== Mettl18 Histidine protein methyltransferase 1 homolog, Mus musculus ==

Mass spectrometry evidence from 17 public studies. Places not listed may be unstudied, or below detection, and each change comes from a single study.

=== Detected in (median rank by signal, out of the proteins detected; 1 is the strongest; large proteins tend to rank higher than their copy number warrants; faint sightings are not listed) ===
- bone marrow inflammatory monocytes  #2700 of 6700 (1 study)
- Th2 cells  #3300 of 7200 (1 study)
- embryonic stem cells  #3500 of 6100 (2 studies, 2100 to 5000)
- MH22a cells  #3600 of 6300 (1 study)
- B cells  #4600 of 7500 (1 study)
- blood progenitor cells  #5100 of 8300 (1 study)
- IMG microglial cells  #5600 of 8100 (1 study)

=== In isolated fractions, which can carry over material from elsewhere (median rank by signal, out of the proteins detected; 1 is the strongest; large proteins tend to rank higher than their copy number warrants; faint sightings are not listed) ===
- bone marrow, cytoplasm  #1800 of 7300 (1 study)

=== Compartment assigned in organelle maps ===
- cytoplasm  liver

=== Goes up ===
- CD3/CD28 stimulation for 48 h vs not stimulated, Foxk1 knockout — CD8+ T cells from wild-type mice — 1.7× (n=4)
- Ndufs4 knockout vs non-targeting control — allograft tumors of mouse melanoma cells grown in C57BL/6 mice — 1.3× (n=4)

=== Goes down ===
- Compound 27 Elovl1 inhibitor (5 days) vs vehicle — cytoplasmic fraction of bone marrow cells from INR leukemic mice co-cultured with bone marrow endothelial cells — 1.6× (n=3)
- 24 h starvation vs untreated — cultured Kras-driven mouse cancer cells (PMXS vector control line) — 1.4× (n=3)
- Klhl13 and Dusp9 heterozygous deletion vs XX wild type — female 1.8 XX mouse embryonic stem cells — 1.6× (n=6)
- 72 h vs 0 h — mouse embryonic stem cell-derived gastruloids — 2.2× (n=3)
- IgE and IL-4 vs untreated — cultured primary mouse mast cells — 2.2× (n=4)
- IgE, IL-4 and IL-33 vs untreated — cultured primary mouse mast cells — 1.7× (n=4)

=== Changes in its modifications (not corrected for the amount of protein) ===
- S67 phosphorylation (Q9CZ09): JAK2 V617F vs wild-type JAK2, both untreated — mouse Ba/F3 pro-B cells expressing JAK2 — 1.5× higher (n=4)